## RRM domain-containing protein (HNRNPM) in Felis catus [A0ABI7ZIK1]

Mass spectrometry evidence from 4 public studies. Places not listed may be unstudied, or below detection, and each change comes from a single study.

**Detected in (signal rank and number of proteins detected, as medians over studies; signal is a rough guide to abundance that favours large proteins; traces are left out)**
renal medulla [no. 220 of 2400 (1 study)]
renal cortex [no. 300 of 2600 (1 study)]
brain [no. 320 of 1300 (1 study)]
oocytes [no. 540 of 3200 (1 study)]
connective tissue [no. 710 of 1800 (1 study)]